Title: NP_001302639.1 tubulin alpha-1A chain in Sus scrofa

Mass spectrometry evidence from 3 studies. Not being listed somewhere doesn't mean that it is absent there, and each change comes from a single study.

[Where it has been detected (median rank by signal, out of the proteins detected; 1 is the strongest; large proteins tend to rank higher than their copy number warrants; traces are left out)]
- skeletal muscle: #98 of 1800 (2 studies, 89 to 110)
- triceps brachii muscle: #110 of 950 (1 study)
- biceps femoris muscle: #120 of 910 (1 study)
- muscle satellite cells: #250 of 2700 (1 study)
- skeletal muscle (thigh): #210 of 1700 (1 study)
- skeletal muscle (upper arm): #200 of 1600 (1 study)

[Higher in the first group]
- satellite cells isolated from skeletal muscle of 3-day-old pigs and expanded in culture | differentiated vs proliferating, DMD | 1.5× (n=4)
- skeletal muscle of domestic pigs | DMD exon 52 deletion vs wild type, younger than 1 week | 1.8× (n=4)
- skeletal muscle of domestic pigs | DMD exon 52 deletion vs wild type, 4 months old | 2.4× (n=4)
- skeletal muscle of domestic pigs | DMD exon 52 deletion vs wild type, older than 6 months | 2.1× (n=2)